Title: H2AC11 (Histone H2A type 1), Homo sapiens

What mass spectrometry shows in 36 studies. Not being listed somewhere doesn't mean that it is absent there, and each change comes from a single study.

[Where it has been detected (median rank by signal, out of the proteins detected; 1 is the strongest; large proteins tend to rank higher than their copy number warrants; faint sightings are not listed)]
kidney organoids | no. 1 of 3500 (1 study)
small airway | no. 19 of 2600 (1 study)
honeycomb cyst airway | no. 24 of 3500 (1 study)
alveoli | no. 19 of 1400 (1 study)
epithelium overlying fibroblastic foci | no. 26 of 2500 (1 study)
fibroblastic foci | no. 59 of 2700 (1 study)
iPSC-derived cardioids | no. 78 of 4600 (1 study)
Ishikawa cells | no. 150 of 6800 (1 study)
MCF7-TR cells | no. 160 of 1300 (1 study)
lymphoblastoid cells | no. 320 of 2700 (1 study)
palmar fascia | no. 100 of 160 (1 study)
bronchial epithelial cells | no. 930 of 3700 (1 study)
iPSC-derived cortical neurons | no. 1100 of 4600 (1 study)
urothelial cells | no. 1600 of 7500 (1 study)
urothelial cells (Homo sapiens with BK polyomavirus) | no. 1700 of 7500 (1 study)
cultured breast cell line | no. 1600 of 6900 (1 study)
renal proximal tubular epithelial cells | no. 2000 of 7500 (1 study)
renal proximal tubular epithelial cells (Homo sapiens with BK polyomavirus) | no. 2000 of 7500 (1 study)
hippocampus | no. 1800 of 4100 (1 study)
motor cortex | no. 1600 of 3000 (1 study)
cortical organoids | no. 2300 of 4800 (1 study)
HFFF-TERT fibroblasts | no. 2900 of 5700 (1 study)
HFFF-TERT fibroblasts (Homo sapiens with Vaccinia virus) | no. 2900 of 5800 (1 study)
T cells | no. 2600 of 4400 (1 study)
endothelial cells | no. 2800 of 4300 (1 study)
fibroblasts | no. 3900 of 7300 (1 study)
fibroblasts (Homo sapiens with Murine respirovirus) | no. 3900 of 7300 (1 study)

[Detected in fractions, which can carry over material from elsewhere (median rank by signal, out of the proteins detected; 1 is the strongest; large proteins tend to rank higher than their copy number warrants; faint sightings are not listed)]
Jurkat cells, extracellular vesicles | no. 41 of 1600 (1 study)
PNT2 cells, membranes | no. 58 of 3000 (1 study)
endometrial tumor, extracellular vesicles | no. 35 of 900 (1 study)
skin, amyloid fibril extract | no. 75 of 1900 (1 study)
SK-BR-3 cells, membranes | no. 90 of 2500 (1 study)
Caco-2 cells, membranes | no. 140 of 2600 (1 study)
HPDE6-C7 cells, cell-derived extracellular matrix | no. 75 of 570 (1 study)
breast fibroblasts, extracellular vesicles | no. 170 of 1900 (1 study)
HL-60 cells, nucleus | no. 140 of 1300 (1 study)
pancreatic cancer cell lines, nucleus | no. 260 of 2800 (1 study)
BJAB cells, cell surface | no. 260 of 940 (1 study)
middle frontal gyrus, membranes | no. 450 of 1700 (1 study)
HEK293T cells, lysosomes | no. 660 of 2700 (1 study)
fibroblasts, nucleus (Homo sapiens with Murine respirovirus) | no. 1100 of 6600 (1 study)
fibroblasts, nucleus | no. 1400 of 6600 (1 study)

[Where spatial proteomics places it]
nucleoplasm | HEK293 cells

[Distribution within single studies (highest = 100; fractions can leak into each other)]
HEK293T cells 100, HCT116 cells 81, RPE1 cells 58, U2OS cells 56
fractions of DiFi cells: heavy extracellular vesicles 100, non-vesicular fraction 12, extracellular vesicles 2
fractions of MDA-MB-231 cells: small extracellular vesicles 100, large extracellular vesicles 24, blebbisomes 12, motile vesicles 2

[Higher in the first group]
MVA infection (18 h) vs mock-infected [human HFFF-TERT telomerase-immortalised foreskin fibroblasts]: 1.3x (n=2)
hypoxia (1% O2, 48 h) then 5-day normoxic recovery vs normoxia at day 25 [iPSC-derived kidney organoids at day 25 of differentiation]: 1.8x (n=4)

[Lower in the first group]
PRDX6 knockdown vs control siRNA [human A549 lung carcinoma cells]: 1.6x (n=3)
STM METTL3 inhibitor vs DMSO [cultured human cells]: 1.4x (n=4)
LYSET knockout vs wild type [lysosomes purified from human HEK293T cells]: 2.5x (n=3)

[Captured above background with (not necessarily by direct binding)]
IFNAR1-TurboID vs Lyn11-GFP-TurboID, no IFN-α2 [streptavidin pull-downs of biotinylated proteins from human MRC-5/hTERT lung fibroblasts expressing TurboID fusions]: 6.6x (n=2)
IFNAR1-TurboID vs Lyn11-GFP-TurboID, both with IFN-α2 for 20 min [streptavidin pull-downs of biotinylated proteins from human MRC-5/hTERT lung fibroblasts expressing TurboID fusions]: 13x (n=3)
IFNAR1-TurboID vs Lyn11-GFP-TurboID, both with IFN-α2 for 60 min [streptavidin pull-downs of biotinylated proteins from human MRC-5/hTERT lung fibroblasts expressing TurboID fusions]: 17x (n=3)
IFNAR2-TurboID vs Lyn11-GFP-TurboID, no IFN-α2 [streptavidin pull-downs of biotinylated proteins from human MRC-5/hTERT lung fibroblasts expressing TurboID fusions]: 2.4x (n=3); this study has 2 more such comparisons

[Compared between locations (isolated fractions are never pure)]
heavy EVs vs small EVs [conditioned medium of human DiFi colorectal cancer cells grown in a 3D hollow-fiber bioreactor]: 91x higher (n=4)
fibroblastic foci vs IPF alveoli [laser-capture microdissected formalin-fixed lung tissue from humans]: 2.2x lower (n=12)
MoVes vs small EVs [extracellular vesicles from human MDA-MB-231 breast cancer cells]: 35x lower (n=3)